## Proteins in lipid droplet fractions isolated from Drosophila melanogaster S2 cells (1 to 257 of 4120)

Lipid droplets are lipid-storage organelles bounded by a phospholipid monolayer, and many of their surface proteins, including lipid-synthesis enzymes, reach them from the endoplasmic reticulum. Lipid droplet-enriched fractions were isolated from cultured Drosophila S2 cells under several conditions. These were a LacZ control RNAi, RNAi knockdowns of ER exit-site or membrane-fusion components (such as Tango1) and a seipin knockout. The proteins were then profiled by label-free mass spectrometry, and the conditions are pooled here.

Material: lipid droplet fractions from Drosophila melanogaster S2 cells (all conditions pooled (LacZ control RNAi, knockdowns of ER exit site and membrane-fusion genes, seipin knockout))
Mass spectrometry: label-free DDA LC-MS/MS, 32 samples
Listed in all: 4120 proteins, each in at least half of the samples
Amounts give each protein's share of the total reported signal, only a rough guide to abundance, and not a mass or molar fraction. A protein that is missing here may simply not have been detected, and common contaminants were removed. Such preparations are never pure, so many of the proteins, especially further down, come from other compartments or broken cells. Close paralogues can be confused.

| Rank | Gene name | Name | Abundance (%) |
| --- | --- | --- | --- |
| 1 | Hsc70-3 | Endoplasmic reticulum chaperone BiP | 1.5 |
| 2 | Hsc70-4 | Heat shock 70 kDa protein cognate 4 | 1.3 |
| 3 | CG8839 | CG8839, isoform A | 1.3 |
| 4 | sesB | ADP,ATP carrier protein | 1.3 |
| 5 | Hsp83 | Heat shock protein 83 | 1.2 |
| 6 | eEF1alpha1/eEF1alpha2 | Elongation factor 1-alpha 1 | 1.1 |
| 7 | Rab1 | FI01544p | 1.1 |
| 8 | Acsl | Lethal (2) 44DEa, isoform A | 1.1 |
| 9 | Alg2 | Alpha-1,3/1,6-mannosyltransferase ALG2 | 1 |
| 10 | His4 | Histone H4 | 0.95 |
| 11 | ERp60 | ERp60 | 0.91 |
| 12 | Gp93 | Glycoprotein 93 | 0.87 |
| 13 | RpL4 | Large ribosomal subunit protein uL4 | 0.86 |
| 14 | Mec2 | Mec2 | 0.84 |
| 15 | CG1882 | CG1882, isoform A | 0.82 |
| 16 | TER94 | Transitional endoplasmic reticulum ATPase TER94 | 0.71 |
| 17 | Rdh1 | NADP-retinol dehydrogenase | 0.69 |
| 18 | ATPsynbeta | ATP synthase subunit beta, mitochondrial | 0.68 |
| 19 | His2B | Histone H2B | 0.68 |
| 20 | RpLP0 | Large ribosomal subunit protein uL10 | 0.67 |
| 21 | RpS3 | Small ribosomal subunit protein uS3 | 0.66 |
| 22 | RpS3A | Small ribosomal subunit protein eS1 | 0.64 |
| 23 | SERCA | Calcium-transporting ATPase sarcoplasmic/endoplasmic reticulum type | 0.64 |
| 24 | Pdi | Protein disulfide-isomerase | 0.64 |
| 25 | CG5174-RA | CG5174, isoform A | 0.63 |
| 26 | blw | ATP synthase subunit alpha, mitochondrial | 0.62 |
| 27 | Calr | Calreticulin | 0.61 |
| 28 | Acadvl | Very long-chain specific acyl-CoA dehydrogenase, mitochondrial | 0.58 |
| 29 | porin | Voltage-dependent anion-selective channel | 0.56 |
| 30 | RpS4 | Small ribosomal subunit protein eS4 | 0.55 |
| 31 | Vps13 | Intermembrane lipid transfer protein Vps13 | 0.55 |
| 32 | Fim | Fimbrin | 0.54 |
| 33 | sturkopf | Lipid droplet-associated hydrolase | 0.52 |
| 34 | Karybeta3 | FI07923p | 0.51 |
| 35 | Dmel\CG5112 | LD38433p | 0.51 |
| 36 | alphaCOP | Alpha-coatomer protein, isoform A | 0.49 |
| 37 | RpL13 | Large ribosomal subunit protein eL13 | 0.48 |
| 38 | RpS9 | Small ribosomal subunit protein uS4 | 0.48 |
| 39 | Sccpdh2 | RH49330p | 0.47 |
| 40 | alpha-Est7 | Alpha-Esterase-7, isoform A | 0.47 |
| 41 | RpS19a | Small ribosomal subunit protein eS19A | 0.44 |
| 42 | RpL3 | Large ribosomal subunit protein uL3 | 0.43 |
| 43 | RpL7 | Large ribosomal subunit protein uL30 | 0.42 |
| 44 | RpS16 | Small ribosomal subunit protein uS9 | 0.42 |
| 45 | RpL18A | Large ribosomal subunit protein eL20 | 0.42 |
| 46 | RpS7 | Small ribosomal subunit protein eS7 | 0.42 |
| 47 | RpS2 | Small ribosomal subunit protein uS5 | 0.41 |
| 48 | sta | Small ribosomal subunit protein uS2 | 0.4 |
| 49 | Chc | Clathrin heavy chain | 0.4 |
| 50 | RpL6 | Ribosomal protein L6, isoform A | 0.39 |
| 51 | Rack1 | Small ribosomal subunit protein RACK1 | 0.39 |
| 52 | RpS8 | Small ribosomal subunit protein eS8 | 0.38 |
| 53 | RpL23A | FI01658p | 0.37 |
| 54 | Rab11 | Rab11 | 0.37 |
| 55 | betaTub56D/betaTub85D | Tubulin beta-1 chain | 0.36 |
| 56 | eIF4A | Eukaryotic initiation factor 4A | 0.36 |
| 57 | OstDelta | Dolichyl-diphosphooligosaccharide--protein glycosyltransferase subunit 2 | 0.36 |
| 58 | RpS18 | Small ribosomal subunit protein uS13 | 0.35 |
| 59 | RpL13A | Large ribosomal subunit protein uL13 | 0.35 |
| 60 | RpS12 | Small ribosomal subunit protein eS12 | 0.35 |
| 61 | Sccpdh1 | AT14148p | 0.34 |
| 62 | His2Av | Histone H2A.v | 0.34 |
| 63 | RpL5 | Large ribosomal subunit protein uL18 | 0.34 |
| 64 | RpS15Aa/RpS15Ab | Small ribosomal subunit protein uS8A | 0.34 |
| 65 | RpL7A | Large ribosomal subunit protein eL8 | 0.32 |
| 66 | RpS17 | Small ribosomal subunit protein eS17 | 0.32 |
| 67 | Rab6 | Ras-related protein Rab6 | 0.32 |
| 68 | RpL10Ab | Large ribosomal subunit protein uL1 | 0.32 |
| 69 | GluProRS | Bifunctional glutamate/proline--tRNA ligase | 0.32 |
| 70 | eEF2 | Eukaryotic translation elongation factor 2 | 0.32 |
| 71 | CG13887 | CG13887, isoform B | 0.31 |
| 72 | Rab2 | Ras-related protein Rab-2 | 0.31 |
| 73 | RpS6 | Small ribosomal subunit protein eS6 | 0.31 |
| 74 | Ost48 | Dolichyl-diphosphooligosaccharide--protein glycosyltransferase 48 kDa subunit | 0.3 |
| 75 | AGO2 | Protein argonaute-2 | 0.29 |
| 76 | eIF4G | Eukaryotic translation initiation factor 4G, isoform A | 0.29 |
| 77 | CG33303 | CG33303, isoform A | 0.29 |
| 78 | RpL14 | Large ribosomal subunit protein eL14 | 0.29 |
| 79 | eEF1gamma | Elongation factor 1-gamma | 0.28 |
| 80 | RpS10b | Small ribosomal subunit protein eS10B | 0.28 |
| 81 | RpL8 | Large ribosomal subunit protein uL2 | 0.28 |
| 82 | alphaTub84D/alphaTub84B/alphaTub85E | Tubulin alpha-3 chain | 0.28 |
| 83 | RpL24 | Large ribosomal subunit protein eL24 | 0.27 |
| 84 | RpL22 | Large ribosomal subunit protein eL22 | 0.27 |
| 85 | Opa1 | Optic atrophy 1-like, isoform A | 0.27 |
| 86 | RpL18 | Large ribosomal subunit protein eL18 | 0.27 |
| 87 | Tudor-SN | Staphylococcal nuclease domain-containing protein 1 | 0.27 |
| 88 | RpL23 | Large ribosomal subunit protein uL14 | 0.26 |
| 89 | Aats-ile | Isoleucyl-tRNA synthetase, isoform A | 0.25 |
| 90 | PHGPx | Glutathione peroxidase | 0.25 |
| 91 | CaBP1 | Protein disulfide-isomerase A6 homolog | 0.25 |
| 92 | RpS28b | Small ribosomal subunit protein eS28 | 0.25 |
| 93 | RpL21 | Large ribosomal subunit protein eL21 | 0.25 |
| 94 | His3 | Histone H3 | 0.25 |
| 95 | anon-WO0172774.24 | UBX domain-containing protein 4 | 0.24 |
| 96 | RpL9 | Large ribosomal subunit protein uL6 | 0.24 |
| 97 | RpL28 | Large ribosomal subunit protein eL28 | 0.24 |
| 98 | Act5C | Actin-5C | 0.24 |
| 99 | RpL10 | Large ribosomal subunit protein uL16 | 0.23 |
| 100 | RpL27A | Large ribosomal subunit protein uL15 | 0.23 |
| 101 | Dhc64C | Dynein heavy chain, cytoplasmic | 0.23 |
| 102 | RpL15 | Large ribosomal subunit protein eL15 | 0.23 |
| 103 | CtsL1 | Cathepsin L1 | 0.23 |
| 104 | msps | Protein mini spindles | 0.23 |
| 105 | RpS5a/RpS5b | Small ribosomal subunit protein uS7A | 0.22 |
| 106 | RpL34b | Large ribosomal subunit protein eL34 | 0.22 |
| 107 | RpL30 | Large ribosomal subunit protein eL30 | 0.22 |
| 108 | Cpr | NADPH--cytochrome P450 reductase | 0.22 |
| 109 | Hsc70-5 | Heat shock 70 kDa protein cognate 5 | 0.22 |
| 110 | beta'COP | Coatomer subunit beta' | 0.22 |
| 111 | bor | ATPase family AAA domain-containing protein 3A homolog | 0.21 |
| 112 | Cnx99A | Calnexin 99A, isoform A | 0.21 |
| 113 | LPCAT | Lysophosphatidylcholine acyltransferase | 0.21 |
| 114 | RpS11 | Small ribosomal subunit protein uS17 | 0.21 |
| 115 | Rab7 | Ras-related protein Rab7 | 0.21 |
| 116 | RpL19 | Large ribosomal subunit protein eL19 | 0.2 |
| 117 | RpS14a | 40S ribosomal protein S14 | 0.2 |
| 118 | gammaCOP | Coatomer subunit gamma | 0.2 |
| 119 | Atpalpha | Sodium/potassium-transporting ATPase subunit alpha | 0.19 |
| 120 | Mpcp2 | Phosphate carrier protein, mitochondrial | 0.19 |
| 121 | Eb1 | Eb1, isoform A | 0.19 |
| 122 | Phb1 | Prohibitin 1 | 0.19 |
| 123 | Tmem214 | AT01533p | 0.19 |
| 124 | RpL26 | GEO07453p1 | 0.19 |
| 125 | RpL31 | Large ribosomal subunit protein eL31 | 0.18 |
| 126 | Pp2A-29B | Serine/threonine-protein phosphatase PP2A 65 kDa regulatory subunit | 0.18 |
| 127 | RpS27 | 40S ribosomal protein S27 | 0.18 |
| 128 | RpL11 | Large ribosomal subunit protein uL5 | 0.18 |
| 129 | RpL27 | 60S ribosomal protein L27 | 0.18 |
| 130 | shi | Dynamin | 0.18 |
| 131 | RpL35A | Large ribosomal subunit protein eL33 | 0.17 |
| 132 | Rtnl1 | Reticulon-like protein | 0.17 |
| 133 | RpS20 | Small ribosomal subunit protein uS10 | 0.17 |
| 134 | RpLP1 | Large ribosomal subunit protein P1 | 0.17 |
| 135 | RpS13 | Small ribosomal subunit protein uS15 | 0.17 |
| 136 | Phb2 | Lethal (2) 03709, isoform E | 0.17 |
| 137 | Hsl | CG11055, isoform A | 0.17 |
| 138 | kst | Karst, isoform G | 0.17 |
| 139 | Mtpalpha | Trifunctional enzyme subunit alpha, mitochondrial | 0.17 |
| 140 | Sec61alpha | DSec61alpha | 0.17 |
| 141 | eIF3a | Eukaryotic translation initiation factor 3 subunit A | 0.17 |
| 142 | Drp1 | Dynamin related protein 1, isoform A | 0.17 |
| 143 | Vap-33A | Vap-33-1, isoform A | 0.16 |
| 144 | Rm62 | ATP-dependent RNA helicase p62 | 0.16 |
| 145 | Rab5 | Ras-related protein Rab5 | 0.16 |
| 146 | betaCOP | Coatomer subunit beta | 0.16 |
| 147 | ergic53 | Ergic53, isoform A | 0.16 |
| 148 | alt | Aluminum tubes, isoform G | 0.16 |
| 149 | 14-3-3epsilon | 14-3-3 protein epsilon | 0.15 |
| 150 | CCT7 | T-complex protein 1 subunit eta | 0.15 |
| 151 | Kr-h2 | Krueppel homolog 2 | 0.15 |
| 152 | RpL12 | Large ribosomal subunit protein uL11 | 0.15 |
| 153 | Aats-lys | Lysine--tRNA ligase | 0.15 |
| 154 | RpS23 | Small ribosomal subunit protein uS12 | 0.15 |
| 155 | scu | 3-hydroxyacyl-CoA dehydrogenase type-2 | 0.15 |
| 156 | Cyp6a20 | Probable cytochrome P450 6a20 | 0.15 |
| 157 | CG7601 | Dehydrogenase/reductase SDR family protein 7-like | 0.15 |
| 158 | Rab10 | LD39986p | 0.15 |
| 159 | CG3209-RA | CG3209, isoform B | 0.15 |
| 160 | Hmu | Adipocyte plasma membrane-associated protein Hemomucin | 0.14 |
| 161 | blanks | Blanks | 0.14 |
| 162 | emb | Exportin-1 | 0.14 |
| 163 | Tecr | very-long-chain enoyl-CoA reductase | 0.14 |
| 164 | GCS2alpha | Glucosidase II subunit alpha | 0.14 |
| 165 | kuk | Kugelkern, isoform A | 0.14 |
| 166 | RpL17 | Large ribosomal subunit protein uL22 | 0.14 |
| 167 | Alg1 | ALG1, chitobiosyldiphosphodolichol beta-mannosyltransferase | 0.14 |
| 168 | Ipo9 | Importin-9 | 0.14 |
| 169 | Cand1 | Cullin-associated NEDD8-dissociated protein 1 | 0.13 |
| 170 | Gp210 | Nuclear pore membrane glycoprotein 210 | 0.13 |
| 171 | RpS29 | Small ribosomal subunit protein uS14 | 0.13 |
| 172 | poe | Protein purity of essence | 0.13 |
| 173 | RpL32 | Large ribosomal subunit protein eL32 | 0.13 |
| 174 | ACC | CG11198, isoform A | 0.12 |
| 175 | Lam | Lamin Dm0 | 0.12 |
| 176 | Cct1 | CTP:phosphocholine cytidylyltransferase 1, isoform A | 0.12 |
| 177 | Cisd | CDGSH iron-sulfur domain protein | 0.12 |
| 178 | RpS15 | 40S ribosomal protein S15 | 0.12 |
| 179 | Rap1 | Ras-related protein Rap1 | 0.12 |
| 180 | RpS24 | 40S ribosomal protein S24 | 0.12 |
| 181 | Hsp60A | Heat shock protein 60A | 0.12 |
| 182 | EG:25E8.1 | CG2918, isoform A | 0.12 |
| 183 | MetRS | Methionine--tRNA ligase, cytoplasmic | 0.12 |
| 184 | RpS25 | Small ribosomal subunit protein eS25 | 0.11 |
| 185 | CG2852 | Peptidyl-prolyl cis-trans isomerase | 0.11 |
| 186 | shot | Short stop, isoform H | 0.11 |
| 187 | bel | ATP-dependent RNA helicase bel | 0.11 |
| 188 | Tg | Transglutaminase, isoform B | 0.11 |
| 189 | Gp150 | Gp150 protein | 0.11 |
| 190 | Jwa | Jwa ortholog | 0.11 |
| 191 | pAbp | Polyadenylate-binding protein | 0.11 |
| 192 | CG6543 | CG6543, isoform A | 0.11 |
| 193 | Frl | Formin-like protein | 0.11 |
| 194 | kcc | CG5594, isoform D | 0.11 |
| 195 | RpS27A | Ubiquitin-ribosomal protein eS31 fusion protein | 0.11 |
| 196 | Nup358 | E3 SUMO-protein ligase RanBP2 | 0.11 |
| 197 | RpS30 | Ribosomal protein S30, isoform A | 0.11 |
| 198 | Cyp6d4 | Probable cytochrome P450 6d4 | 0.1 |
| 199 | EMC1 | ER membrane protein complex subunit 1 | 0.1 |
| 200 | Dmel\CG9577 | Delta(3,5)-Delta(2,4)-dienoyl-CoA isomerase, mitochondrial | 0.1 |
| 201 | ATPsyngamma | ATP synthase subunit gamma, mitochondrial | 0.1 |
| 202 | 14-3-3zeta | 14-3-3 protein zeta | 0.1 |
| 203 | Hel25E | ATP-dependent RNA helicase WM6 | 0.1 |
| 204 | Dmel\CG1371 | Nodal modulator 3 | 0.1 |
| 205 | SsRbeta | Translocon-associated protein subunit beta | 0.1 |
| 206 | MSBP | LD12946p | 0.1 |
| 207 | RpL37A | Large ribosomal subunit protein eL43 | 0.1 |
| 208 | Cse1 | Exportin-2 | 0.1 |
| 209 | Past1 | EH domain containing protein | 0.098 |
| 210 | RpL36 | Large ribosomal subunit protein eL36 | 0.095 |
| 211 | Sec31 | Sec31, isoform A | 0.095 |
| 212 | alpha-Spec | Spectrin alpha chain | 0.094 |
| 213 | Pex14 | Peroxin 14 | 0.094 |
| 214 | fax | Failed axon connections | 0.094 |
| 215 | CG3523 | CG3523, isoform A | 0.093 |
| 216 | Rop | Protein ROP | 0.093 |
| 217 | RpS21 | Small ribosomal subunit protein eS21 | 0.092 |
| 218 | vig2 | SD06613p | 0.092 |
| 219 | scf | Reticulocalbin-3 | 0.091 |
| 220 | Prp8 | Pre-mRNA processing factor 8 | 0.09 |
| 221 | RpS26 | Small ribosomal subunit protein eS26 | 0.089 |
| 222 | shv | DnaJ homolog shv | 0.088 |
| 223 | Not1 | Not1, isoform C | 0.088 |
| 224 | Rab8 | LD44762p | 0.088 |
| 225 | Dmel\CG3226 | Calcyclin-binding protein | 0.088 |
| 226 | Tapdelta | Translocon-associated protein subunit delta | 0.086 |
| 227 | bic | Beta NAC homolog | 0.086 |
| 228 | Mgstl | Microsomal glutathione S-transferase-like, isoform A | 0.086 |
| 229 | Ge-1 | Enhancer of mRNA-decapping protein 4 homolog | 0.085 |
| 230 | BM-40-SPARC | BM-40 (Precursor) | 0.085 |
| 231 | whd | carnitine O-palmitoyltransferase | 0.085 |
| 232 | Plap | Phospholipase A2 activator protein, isoform A | 0.085 |
| 233 | Cyt-b5 | Cytochrome b5 | 0.085 |
| 234 | Droj2 | DnaJ-like-2, isoform A | 0.085 |
| 235 | AP-1-2beta | Beta adaptin | 0.083 |
| 236 | Fmr1 | Fragile X messenger ribonucleoprotein 1 homolog | 0.083 |
| 237 | Pyk | Pyruvate kinase | 0.081 |
| 238 | Sec63 | RE14391p | 0.081 |
| 239 | CCT3 | T-complex protein 1 subunit gamma | 0.081 |
| 240 | CCT6 | Chaperonin containing TCP1 subunit 6 | 0.081 |
| 241 | msk | D-Importin 7/RanBP7 | 0.08 |
| 242 | faf | Probable ubiquitin carboxyl-terminal hydrolase FAF | 0.08 |
| 243 | ATPCL | ATP citrate lyase, isoform D | 0.079 |
| 244 | Dmel\CG2065 | NADP-retinol dehydrogenase | 0.079 |
| 245 | Vha68-2 | V-type proton ATPase catalytic subunit A isoform 2 | 0.079 |
| 246 | RpLP2 | Large ribosomal subunit protein P2 | 0.078 |
| 247 | elm | Ethanol sensitive with low memory | 0.078 |
| 248 | CG6453 | CG6453, isoform A | 0.078 |
| 249 | Vha100-1 | Vha100-1, isoform C | 0.078 |
| 250 | Aats-asp | Aspartyl-tRNA synthetase | 0.078 |
| 251 | zda | peptidylprolyl isomerase | 0.078 |
| 252 | Pep | Zinc finger protein on ecdysone puffs | 0.078 |
| 253 | Aldh-III | Aldehyde dehydrogenase | 0.078 |
| 254 | UQCR-C2 | AT02348p | 0.077 |
| 255 | baf | Barrier-to-autointegration factor | 0.077 |
| 256 | mino | CG5508, isoform C | 0.077 |
| 257 | Mtpbeta | acetyl-CoA C-acyltransferase | 0.077 |

Lipid droplet-associated enzymes such as long-chain acyl-CoA synthetase (Acsl), the hydrolase sturkopf, CG5112 and Rdh1 rank high, alongside Rab1. Abundant ER chaperones (BiP, Gp93, calreticulin, ERp60), ribosomal proteins and mitochondrial ATP synthase and porin are also prominent. The fraction is therefore enriched but not pure, carrying attached ER, ribosomes and mitochondria. Values are each protein's share of total measured intensity, not absolute amounts.